## Ixodes ricinus V5I0H8, putative sulfotransferase

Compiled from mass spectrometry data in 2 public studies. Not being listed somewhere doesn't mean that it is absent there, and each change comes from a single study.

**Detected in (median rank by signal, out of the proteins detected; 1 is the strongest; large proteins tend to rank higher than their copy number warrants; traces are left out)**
* midgut — #580 of 1100 (1 study)

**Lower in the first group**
* midgut of Ixodes ricinus nymphs; fully fed vs unfed: quantified only in unfed (n=3)
* midgut of adult female Ixodes ricinus ticks; 5 days of feeding vs unfed: quantified only in Unfed (n=3)